**Ahy_A05g023619 – Kunitz trypsin inhibitor 4(predicted), Arachis hypogaea [A0A445D4A2]**

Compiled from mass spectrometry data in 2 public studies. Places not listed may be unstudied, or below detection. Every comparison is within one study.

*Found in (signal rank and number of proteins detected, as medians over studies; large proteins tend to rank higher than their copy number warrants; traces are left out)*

- gynophore — no. 170 of 5700 (1 study)
- seed — no. 380 of 3100 (1 study)

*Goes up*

- underground pegs (5 days in soil) vs aerial pegs, in gynophores (pegs) of field-grown peanut cultivar Huayu 25: 1.6× (n=3)